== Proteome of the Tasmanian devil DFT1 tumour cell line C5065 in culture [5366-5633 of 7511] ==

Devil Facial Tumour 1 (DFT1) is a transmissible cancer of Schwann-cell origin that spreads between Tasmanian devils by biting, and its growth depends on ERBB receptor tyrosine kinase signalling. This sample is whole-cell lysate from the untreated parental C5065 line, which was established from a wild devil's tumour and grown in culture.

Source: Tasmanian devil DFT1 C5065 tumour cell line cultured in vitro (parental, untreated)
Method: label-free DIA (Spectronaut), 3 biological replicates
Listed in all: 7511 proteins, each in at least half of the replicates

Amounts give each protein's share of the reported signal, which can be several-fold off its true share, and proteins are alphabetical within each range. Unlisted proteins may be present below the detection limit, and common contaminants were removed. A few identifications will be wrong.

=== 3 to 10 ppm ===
A0A7N4NXP7 (Exoribonuclease phosphorolytic domain-containing protein); A0A7N4NYW3 (Grh/CP2 DB domain-containing protein); A0A7N4PLM1 (TSC22 domain family member 2); A0A7N4PRW9 (WW domain-containing protein); A0A7N4V4B4 (Chromo domain-containing protein); A0A7N4V4N9 (Tankyrase 1-binding protein C-terminal domain-containing protein); A0A7N4V575 (C3H1-type domain-containing protein); ABCC1 (ABC-type glutathione-S-conjugate transporter) [G3VT56]; ACVR1 (Serine/threonine-protein kinase receptor) [G3WYP9]; AGAP3 (ArfGAP with GTPase domain, ankyrin repeat and PH domain 3) [A0A7N4NXN5]; AP4B1 (AP complex subunit beta) [G3WJ27]; APIP (Methylthioribulose-1-phosphate dehydratase) [G3WDH7]; APLP2 (Amyloid beta precursor like protein 2) [G3VZN8]; ARFGAP1 (ADP ribosylation factor GTPase activating protein 1) [A0A7N4V4T1]; ARID4A (AT-rich interaction domain 4A) [G3X0R9]; ATG2A (Autophagy related 2A) [A0A7N4V0R4]; ATG9A (Autophagy-related protein 9) [A0A7N4PGL0]; BBS7 (Bardet-Biedl syndrome 7 protein homolog) [G3W779]; BCL2L1 (Bcl-2-like protein 1) [A0A7N4P3X2]; BLOC1S4 (Biogenesis of lysosomal organelles complex 1 subunit 4) [G3VUB0]; BNIP3L (BCL2 interacting protein 3 like) [A0A7N4PFM9]; BSDC1 (BSD domain containing 1) [A0A7N4PPR6].
BTBD8 (BTB domain containing 8) [G3WC83]; BUD13 (BUD13 homolog) [A0A7N4Q058]; C19orf47 (Chromosome 19 open reading frame 47) [A0A7N4P5S3]; C1H9orf40 (Putative WW-binding domain-containing protein) [A0A7N4P3L6]; C1orf35 (Chromosome 1 open reading frame 35) [G3WP74]; C6H11orf58 (Small acidic protein) [G3W1R5]; C6orf120 (Chromosome 6 open reading frame 120) [A0A7N4NN80]; CAMSAP2 (Calmodulin regulated spectrin associated protein family member 2) [A0A7N4Q2B4]; CARD6 (CARD domain-containing protein) [A0A7N4PS93]; CASKIN2 (CASK interacting protein 2) [G3X161]; CCDC137 (Coiled-coil domain containing 137) [A0A7N4NVE1]; CDC42BPA (non-specific serine/threonine protein kinase) [A0A7N4NLC9]; CDK5RAP2 (Uncharacterized protein) [G3WUN7]; CDK6 (Cyclin dependent kinase 6) [G3VKY4]; CEBPZOS (CEBPZ opposite strand) [A0A7N4P7X4]; CETN3 (Centrin 3) [A0A7N4PBZ7]; CHEK1 (Serine/threonine-protein kinase Chk1) [A0A7N4PR69]; CHN1 (Chimaerin) [A0A7N4NUM7]; CLCN6 (Chloride channel protein) [A0A7N4V123]; CNOT4 (CCR4-NOT transcription complex subunit 4) [G3WKR3]; CNST (Consortin, connexin sorting protein) [G3W670]; COA8 (Cytochrome c oxidase assembly factor 8) [A0A7N4NT58].
COBL (Cordon-bleu ubiquitin-like domain-containing protein) [A0A7N4UY36]; COMMD1 (COMM domain-containing protein 1) [G3VU15]; CRACD (Capping protein inhibiting regulator of actin dynamics) [A0A7N4NPR7]; CRY1 (Cryptochrome circadian regulator 1) [A0A7N4NM90]; CUEDC2 (CUE domain containing 2) [A0A7N4NY41]; CYRIA (CYFIP related Rac1 interactor A) [A0A7N4NQ94]; DCAF5 (DDB1 and CUL4 associated factor 5) [A0A7N4NJ13]; DCAKD (Dephospho-CoA kinase domain containing) [G3W899]; DDHD2 (DDHD domain containing 2) [A0A7N4NK98]; DDX31 (ATP-dependent RNA helicase) [G3X3H2]; DENND6A (DENN domain containing 6A) [A0A7N4NXI5]; DEPDC7 (DEP domain containing 7) [G3X0P1]; DHX35 (RNA helicase) [A0A7N4UXX1]; DNAAF6 (PIH1D1/2/3 CS-like domain-containing protein) [G3VTW6]; DNAJB9 (DnaJ heat shock protein family (Hsp40) member B9) [A0A7N4NU73]; DNAJC28 (DnaJ heat shock protein family (Hsp40) member C28) [G3VET9]; DOCK4 (Dedicator of cytokinesis 4) [G3W9W9]; DTD1 (D-aminoacyl-tRNA deacylase) [A0A7N4PEM9]; EDA (Ectodysplasin A) [A0A7N4NVH0]; EEFSEC (Eukaryotic elongation factor, selenocysteine-tRNA specific) [A0A7N4P661]; ELP4 (Elongator complex protein 4) [A0A7N4NWF9]; FA2H (Fatty acid 2-hydroxylase) [G3VQK0].
FAM193A (Family with sequence similarity 193 member A) [A0A7N4NGD3]; FASTKD5 (FAST kinase domains 5) [G3VJ83]; FCSK (Fucose kinase) [G3VA11]; FNBP1L (Formin-binding protein 1-like) [A0A7N4PAR6]; FSTL1 (Follistatin like 1) [G3W8R9]; FUCA2 (Alpha-L-fucosidase) [G3WL20]; G3W3N2 (Transport and golgi organization 2 homolog); G3WFQ7 (VWFA domain-containing protein); GATB (Glutamyl-tRNA(Gln) amidotransferase subunit B, mitochondrial) [G3WE99]; GLCE (heparosan-N-sulfate-glucuronate 5-epimerase) [A0A7N4PQJ6]; GNPTAB (N-acetylglucosamine-1-phosphate transferase subunits alpha and beta) [G3W3X6]; GPCPD1 (Glycerophosphocholine phosphodiesterase 1) [A0A7N4PUA5]; GTPBP10 (GTP binding protein 10) [A0A7N4PE46]; HIGD1A (HIG1 domain-containing protein) [A0A7N4PZD9]; HMBOX1 (Homeobox containing 1) [G3WUJ1]; ID4 (Inhibitor of DNA binding 4, HLH protein) [A0A7N4P629]; INTS12 (Integrator complex subunit 12) [G3VLG8]; ISYNA1 (Inositol-3-phosphate synthase 1) [A0A7N4PQE9]; ITPR1 (Inositol 1,4,5-trisphosphate receptor type 1) [G3WHC9]; IVD (Isovaleryl-CoA dehydrogenase, mitochondrial) [A0A7N4NGV3]; JAKMIP3 (Janus kinase and microtubule interacting protein 3) [G3VUR3]; KCTD3 (Potassium channel tetramerization domain containing 3) [G3X3B6].
KDM3A (Lysine-specific demethylase) [G3WJ42]; KDM5A ([histone H3]-trimethyl-L-lysine(4) demethylase) [A0A7N4UYH5]; KHDC4 (KH homology domain-containing protein 4) [G3WHD1]; KMT2C ([histone H3]-lysine(4) N-methyltransferase) [G3WEK5]; KMT5A ([histone H4]-lysine(20) N-methyltransferase) [G3WRQ8]; LIAS (Lipoyl synthase, mitochondrial) [A0A7N4UYM0]; LOC100913406 (Beta-galactosidase) [G3WN51]; LOC100913817 (Dehydrogenase/reductase SDR family member 4) [A0A7N4P2M1]; LOC100918963 (Unc-13 homolog B) [G3WSP3]; LOC100919666 (NADH dehydrogenase [ubiquinone] flavoprotein 3, mitochondrial) [A0A7N4NH10]; LOC100920658 (CCDC144C-like coiled-coil domain-containing protein) [A0A7N4PB16]; LOC100921588 (Septin) [G3WBS0]; LOC100921739 (RING-type E3 ubiquitin transferase) [A0A7N4Q1D5]; LOC100924419 (SAM domain-containing protein) [G3W701]; LOC100925648 (Ras homolog family member G) [A0A7N4V647]; LOC100926699 (non-specific serine/threonine protein kinase) [A0A7N4NQK9]; LOC100927299 (selenide, water dikinase) [G3VNZ7]; LOC100927947 (Ig-like domain-containing protein) [A0A7N4V0H1]; LOC100929612 (AP complex mu/sigma subunit domain-containing protein) [A0A7N4V4S6]; LOC100931944 (Poly(ADP-ribose) polymerase family member 12) [A0A7N4V451]; LOC100934390 (Lipid desaturase domain-containing protein) [A0A7N4P8W2]; LOC100935065 (Prefoldin subunit 3) [A0A7N4PP84].
LOC105749541 (Uncharacterized protein) [G3WAI6]; LOC116419051 (Heat shock protein family A (Hsp70) member 2) [G3VZ31]; LOC116422035 (Platelet-derived growth factor (PDGF) family profile domain-containing protein) [A0A7N4PKX3]; LPIN2 (phosphatidate phosphatase) [G3VZS7]; LRCH4 (Leucine rich repeats and calponin homology domain containing 4) [A0A7N4PIP3]; LRRC20 (Leucine rich repeat containing 20) [A0A7N4NSP8]; LRRK2 (non-specific serine/threonine protein kinase) [G3WVN1]; MAD1L1 (Mitotic arrest deficient 1 like 1) [A0A7N4P148]; MAN1A1 (alpha-1,2-Mannosidase) [G3WDB3]; MAP2K7 (Mitogen-activated protein kinase kinase 7) [G3VGE1]; MAP4K5 (Mitogen-activated protein kinase kinase kinase kinase 5) [G3VCG2]; MAPK8IP3 (Mitogen-activated protein kinase 8 interacting protein 3) [G3WHQ8]; MAPK9 (Stress-activated protein kinase JNK) [G3VT63]; MB21D2 (Mab-21 domain containing 2) [A0A7N4UYR4]; MED27 (Mediator of RNA polymerase II transcription subunit 27) [A0A7N4PL15]; METAP2 (Methionine aminopeptidase 2) [G3W6H2]; MINPP1 (Multiple inositol polyphosphate phosphatase 1) [G3VNL6]; MKRN2 (RING-type E3 ubiquitin transferase) [G3WBT1]; MLST8 (Target of rapamycin complex subunit LST8) [G3WWQ2]; MON1A (Vacuolar fusion protein MON1 homolog) [G3X100]; MORC3 (MORC family CW-type zinc finger 3) [G3VRD8]; MPHOSPH8 (Chromo domain-containing protein) [G3VA15].
MRPL2 (Mitochondrial ribosomal protein L2) [G3WFE2]; MRPL28 (Large ribosomal subunit protein bL28m) [G3W029]; MRPL41 (Mitochondrial ribosomal protein L41) [G3WAD6]; MRPL50 (Large ribosomal subunit protein mL50) [G3WFI6]; MRPL51 (Large ribosomal subunit protein mL51) [A0A7N4NKL1]; MRTFA (Myocardin related transcription factor A) [A0A7N4V6Q5]; MTFR1 (Mitochondrial fission regulator) [A0A7N4NVC0]; MTG1 (Mitochondrial GTPase 1) [G3WBK4]; MYL1 (Myosin light chain 1) [A0A7N4PBU1]; MYO10 (Myosin X) [G3W0Q7]; N4BP1 (NEDD4 binding protein 1) [G3WVC2]; NAA16 (N-alpha-acetyltransferase 16, NatA auxiliary subunit) [A0A7N4PQL6]; NAALADL2 (N-acetylated alpha-linked acidic dipeptidase like 2) [A0A7N4NVF3]; NAGPA (EGF-like domain-containing protein) [G3VJJ4]; NANP (N-acetylneuraminic acid phosphatase) [A0A7N4PBY5]; NBR1 (NBR1 autophagy cargo receptor) [A0A7N4PFG2]; NCBP2AS2 (NCBP2 antisense 2 (head to head)) [A0A7N4P0Z8]; NDUFC2 (NADH dehydrogenase [ubiquinone] 1 subunit C2) [A0A7N4NT04]; NECTIN2 (Ig-like domain-containing protein) [A0A7N4PY42]; NEDD4 (HECT-type E3 ubiquitin transferase) [G3VRS9]; NEK1 (NIMA related kinase 1) [G3WG96]; NLRX1 (NLR family member X1) [G3W5A8].
NOTCH2 (Notch receptor 2) [G3WTR0]; NRBF2 (Nuclear receptor binding factor 2) [G3VQH6]; NTS (Neurotensin/neuromedin N) [G3W143]; NUBPL (NUBP iron-sulfur cluster assembly factor, mitochondrial) [G3W313]; OPLAH (5-oxoprolinase, ATP-hydrolysing) [A0A7N4PI57]; ORMDL2 (ORM1-like protein) [A0A7N4V856]; OSBPL6 (Oxysterol-binding protein) [G3W0Y3]; OSGEPL1 (N(6)-L-threonylcarbamoyladenine synthase) [A0A7N4NXV3]; PAK4 (non-specific serine/threonine protein kinase) [A0A7N4NII9]; PAM (Peptidylglycine alpha-amidating monooxygenase) [A0A7N4NQG2]; PAXIP1 (PAX interacting protein 1) [A0A7N4NHL9]; PCYOX1L (Prenylcysteine oxidase 1 like) [A0A7N4NTU2]; PEX10 (Peroxisomal biogenesis factor 10) [A0A7N4NZZ6]; PHF10 (PHD finger protein 10) [A0A7N4PR67]; PHLDA3 (Pleckstrin homology like domain family A member 3) [A0A7N4PBQ0]; PIK3C2A (Phosphatidylinositol-4-phosphate 3-kinase catalytic subunit type 2 alpha) [G3VD73]; PIKFYVE (1-phosphatidylinositol-3-phosphate 5-kinase) [G3W6B0]; PLD1 (Phospholipase) [A0A7N4PDU5]; PLXNB3 (Plexin B3) [G3W7I7]; PM20D2 (Peptidase M20 domain containing 2) [A0A7N4PYM5]; PMEPA1 (Prostate transmembrane protein, androgen induced 1) [G3WD48]; POLD3 (DNA polymerase delta subunit 3) [G3W8B0].
POLE (DNA polymerase epsilon catalytic subunit) [G3W6W8]; POLR2M (DNA-directed RNA polymerase II subunit GRINL1A) [G3WLU4]; POMP (Proteasome maturation protein) [A0A7N4PRR9]; POP4 (Ribonuclease P protein subunit p29) [A0A7N4NMT1]; POP5 (Ribonuclease P/MRP protein subunit POP5) [A0A7N4PQ62]; PPM1E (Protein phosphatase, Mg2+/Mn2+ dependent 1E) [G3VJ53]; PPP2R3A (Protein phosphatase 2 regulatory subunit B''alpha) [G3WY26]; PPP6R1 (Protein phosphatase 6 regulatory subunit 1) [G3VMD9]; PRKG1 (cGMP-dependent protein kinase) [A0A7N4PZK6]; PROSER1 (Proline and serine rich 1) [G3VYS7]; PSMG4 (Proteasome assembly chaperone 4) [A0A7N4NVG3]; PTP4A1 (Protein tyrosine phosphatase 4A1) [A0A7N4PQV7]; RAB3B (Ras-related protein Rab-3) [A0A7N4PZU8]; RAD54L2 (RAD54 like 2) [A0A7N4PCE3]; RALGAPA1 (Rap-GAP domain-containing protein) [A0A7N4NTP9]; RAPGEF2 (Rap guanine nucleotide exchange factor 2) [A0A7N4P3B1]; RARS2 (arginine--tRNA ligase) [G3WA78]; RASSF1 (Ras association domain family member 1) [A0A7N4NVG4]; RBBP6 (RB binding protein 6, ubiquitin ligase) [A0A7N4V076]; RBMS2 (RNA binding motif single stranded interacting protein 2) [A0A7N4UYH6]; RCOR3 (REST corepressor 3) [A0A7N4P3K1]; RDH12 (Retinol dehydrogenase 12) [G3WGM3].
RETREG1 (Reticulophagy regulator 1) [G3VSF3]; RFESD (Rieske Fe-S domain containing) [G3WF26]; RGS10 (Regulator of G protein signaling 10) [A0A7N4V7L6]; RHOT2 (Mitochondrial Rho GTPase) [G3W9Z8]; RNASEL (Ribonuclease L) [A0A7N4UYR8]; RNF217 (Ring finger protein 217) [A0A7N4PGY5]; RPGR (Retinitis pigmentosa GTPase regulator) [A0A7N4PSA5]; RRAD (RRAD, Ras related glycolysis inhibitor and calcium channel regulator) [A0A7N4P9Q1]; RREB1 (Ras responsive element binding protein 1) [A0A7N4V1V6]; SAMD8 (Sterile alpha motif domain containing 8) [A0A7N4PNR3]; SCAP (Sterol regulatory element-binding protein cleavage-activating protein) [G3VY29]; SCOC (Short coiled-coil protein) [G3VL90]; SESN3 (Sestrin 3) [A0A7N4PEG0]; SETDB1 (SET domain bifurcated histone lysine methyltransferase 1) [G3WHI2]; SH3KBP1 (SH3 domain containing kinase binding protein 1) [A0A7N4NJ12]; SH3RF1 (RING-type E3 ubiquitin transferase) [G3WJE5]; SKA2 (Spindle and kinetochore-associated protein 2) [A0A7N4NY75]; SLC6A6 (Transporter) [G3X055]; SMCR8 (SMCR8-C9orf72 complex subunit) [G3VAR3]; SNX32 (Sorting nexin 32) [A0A7N4PBV9]; SOS2 (SOS Ras/Rho guanine nucleotide exchange factor 2) [G3VLM7]; SP1 (Sp1 transcription factor) [A0A7N4P691].
SPART (MIT domain-containing protein) [G3WLW7]; SSH1 (protein-serine/threonine phosphatase) [A0A7N4NMJ4]; SSX2IP (SSX family member 2 interacting protein) [G3WXA8]; STARD3 (StAR related lipid transfer domain containing 3) [A0A7N4NTN9]; STEEP1 (STING ER exit protein) [G3VVR6]; STIM2 (Stromal interaction molecule 2) [A0A7N4PQ61]; STK35 (Serine/threonine kinase 35) [A0A7N4P5E8]; STK38 (Serine/threonine kinase 38) [G3W8X1]; TASOR2 (DUF3715 domain-containing protein) [A0A7N4PES4]; TAX1BP1 (Tax1 binding protein 1) [A0A7N4V3I4]; TBC1D2B (TBC1 domain family member 2B) [A0A7N4PMY7]; TDRD9 (Tudor domain containing 9) [A0A7N4Q235]; TEPSIN (TEPSIN adaptor related protein complex 4 accessory protein) [G3WU34]; THOC7 (THO complex subunit 7 homolog) [G3WDT2]; TLK2 (Tousled like kinase 2) [A0A7N4NXX7]; TMED8 (Transmembrane p24 trafficking protein family member 8) [A0A7N4PAR7]; TMEM18 (Transmembrane protein 18) [A0A7N4NHB7]; TMEM201 (Transmembrane protein 201) [G3VV06]; TMEM259 (Transmembrane protein 259) [A0A7N4P3D7]; TMEM67 (Transmembrane protein 67) [G3WRV2]; TMEM68 (Transmembrane protein 68) [A0A7N4PV57]; TMEM87B (Transmembrane protein 87B) [A0A7N4UYY8].
TOR2A (Torsin) [G3X1K1]; TP53BP2 (Tumor protein p53 binding protein 2) [G3WRS5]; TPST2 (Protein-tyrosine sulfotransferase) [A0A7N4P3Q3]; TPX2 (TPX2 microtubule nucleation factor) [G3WJN3]; TRAFD1 (TRAF-type zinc finger domain containing 1) [G3W5B0]; TRAPPC9 (Trafficking protein particle complex 9) [A0A7N4PHI8]; TRDMT1 (tRNA aspartic acid methyltransferase 1) [A0A7N4NUG7]; TSC2 (TSC complex subunit 2) [G3WTR6]; TTC13 (Tetratricopeptide repeat domain 13) [G3X0T4]; TTC21B (Tetratricopeptide repeat domain 21B) [G3WF32]; TUBGCP6 (Tubulin gamma complex associated protein 6) [G3W5K0]; USP19 (Ubiquitin specific peptidase 19) [A0A7N4PGQ0]; WDHD1 (WD repeat and HMG-box DNA binding protein 1) [G3WKE7]; WDR45 (Uncharacterized protein) [G3VAG9]; WNT5A (Protein Wnt) [A0A7N4P7C3]; YIPF1 (Protein YIPF) [G3VXQ6]; YRDC (Threonylcarbamoyl-AMP synthase) [G3WLU8]; ZBTB38 (Zinc finger and BTB domain containing 38) [A0A7N4NWY8]; ZC3H6 (Zinc finger CCCH-type containing 6) [G3WVY8]; ZDHHC3 (Palmitoyltransferase) [A0A7N4NTW9]; ZGPAT (Zinc finger CCCH-type with G patch domain-containing protein) [A0A7N4PHV0]; ZMYM3 (Zinc finger MYM-type containing 3) [G3W9G0].
ZNF281 (C2H2-type domain-containing protein) [A0A7N4NJQ5]; ZNF362 (C2H2-type domain-containing protein) [A0A7N4PNJ8]; ZNF407 (Zinc finger protein 407) [G3WBK6]; ZNF451 (Zinc finger protein 451) [G3VJU1].